# Mapk10 (Mitogen-activated protein kinase 10) in Mus musculus

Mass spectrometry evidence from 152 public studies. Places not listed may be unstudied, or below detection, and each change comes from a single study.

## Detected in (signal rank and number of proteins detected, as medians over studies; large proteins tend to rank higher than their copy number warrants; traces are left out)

  quadriceps muscle | no. 560 of 4000 (1 study)
  corpus callosum | no. 790 of 5100 (2 studies, 630 to 950)
  nucleus accumbens | no. 690 of 3600 (2 studies, 600 to 790)
  thalamus | no. 1200 of 8800 (1 study)
  striatum | no. 1100 of 5700 (7 studies, 620 to 1400)
  cerebral cortex | no. 1100 of 5600 (12 studies, middle half 910 to 1300)
  cortex | no. 1100 of 4200 (3 studies, 620 to 1100)
  hippocampus | no. 1200 of 4400 (39 studies, middle half 880 to 1600)
  ventral tegmental area | no. 990 of 3200 (1 study)
  spinal cord | no. 1000 of 3500 (3 studies, 940 to 1600)
  motor cortex | no. 810 of 2100 (1 study)
  frontal cortex | no. 1300 of 5400 (2 studies, 850 to 1800)
  cultured hippocampal neurons | no. 1500 of 4400 (1 study)
  cerebellum | no. 1800 of 5700 (8 studies, middle half 1400 to 1900)
  testis | no. 2400 of 9600 (2 studies, 2000 to 2700)
  medial prefrontal cortex | no. 1200 of 2400 (1 study)
  brain | no. 1600 of 4400 (36 studies, middle half 1300 to 2100)
  intestine | no. 2200 of 8000 (1 study)
  hippocampal CA pyramidal cell layer | no. 1500 of 3800 (1 study)
  sciatic nerve | no. 1600 of 3900 (2 studies, 1400 to 1800)
  hypothalamus | no. 2100 of 6000 (5 studies, 590 to 2400)
  prefrontal cortex | no. 2000 of 5600 (4 studies, 1200 to 2500)
  lens fiber cells | no. 1300 of 2300 (1 study)
  pancreatic islets | no. 2900 of 8500 (2 studies, 1300 to 4400)
  retina | no. 2400 of 6100 (3 studies, 1700 to 2700)
  dentate gyrus | no. 2200 of 4700 (1 study)
  brainstem | no. 2200 of 5000 (2 studies, 2200 to 2300)
  reticulocytes | no. 1600 of 2700 (1 study)
  dentate gyrus granule cell layer | no. 2000 of 3700 (1 study)
  cortico-hippocampal neurons | no. 2000 of 3800 (1 study)
  cortical neurons | no. 2500 of 5800 (4 studies, 830 to 3400)
  primary neurons | no. 3100 of 9200 (1 study)
  T cells | no. 2900 of 7400 (1 study)
  colon | no. 3300 of 9400 (2 studies, 3000 to 3600)
  hippocampal neurons | no. 3200 of 8000 (1 study)
  thymus | no. 3200 of 7900 (2 studies, 2700 to 3700)
  cardiomyocytes | no. 3000 of 5800 (2 studies, 2700 to 3200)
  NSC-34 cells | no. 3200 of 6300 (1 study)
  embryonic fibroblasts | no. 4000 of 9000 (1 study)
  microglia | no. 3200 of 6000 (3 studies, 3200 to 6300)
  astrocytes | no. 3500 of 6400 (2 studies, 3400 to 3500)
  forebrain | no. 4400 of 7600 (1 study)
  cortical astrocytes | no. 4500 of 6500 (1 study)

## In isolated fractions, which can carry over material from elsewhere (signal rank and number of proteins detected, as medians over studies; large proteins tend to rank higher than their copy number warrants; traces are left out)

  cerebral cortex, cytosol | no. 790 of 8200 (1 study)
  cerebral cortex, synaptoneurosomes | no. 870 of 8600 (1 study)
  hippocampus, cytosol | no. 850 of 7800 (1 study)
  striatum, synaptosomes | no. 1000 of 7800 (1 study)
  cerebral cortex, synaptosomes | no. 1100 of 8100 (1 study)
  hippocampus, synaptosomes | no. 1200 of 8100 (1 study)
  brain and spinal cord, myelin | no. 1300 of 4400 (1 study)

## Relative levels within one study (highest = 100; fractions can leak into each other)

  brain 100, liver 16, kidney 6
  brain 100, liver 33, kidney 32

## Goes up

  B cells purified from lymph nodes of adult C57BL/6 mice; anti-CD40 + IL-4 (40 h) vs naive: 1.9× (n=3)
  B cells purified from lymph nodes of adult C57BL/6 mice; anti-IgM + anti-CD40 + IL-4 (40 h) vs naive: 1.7× (n=3)
  B cells purified from lymph nodes of adult C57BL/6 mice; anti-IgM + IL-4 (40 h) vs naive: 2.2× (n=3)
  brain of C57BL/6J mice; 4 weeks vs 1 week of age: 2.1× (n=9)

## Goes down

  EpCAM+ colonic epithelial cells sorted from distal colon of C57BL/6 mice; wild-type C. rodentium-attached cells (6 dpi) vs uninfected: 2.2× (n=3)
  EpCAM+ colonic epithelial cells sorted from distal colon of C57BL/6 mice; CRM12 C. rodentium-attached cells (6 dpi) vs uninfected: 1.7× (n=3)

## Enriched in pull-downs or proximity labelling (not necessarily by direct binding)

  biotin-labeled proteins enriched from mouse cerebellum after in vivo photo-proximity labeling with labeling reagent 2; Nb381-DBF (GRID2-targeted) vs MBF-COOH photosensitizer: 2.3× (n=2)

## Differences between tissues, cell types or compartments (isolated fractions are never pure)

  Mus musculus; isolated brain endothelial cells vs full brain tissue: quantified only in Full brain (n=4)
  Mus musculus; cerebellum vs frontal cortex: 1.7× lower (n=8)
  Mus musculus; kidney vs brain: 18× lower (n=2)
  Mus musculus; kidney vs brain: 3.1× lower (n=2)
  Mus musculus; liver vs brain: 6.3× lower (n=2)
  Mus musculus; liver vs brain: 3.1× lower (n=2)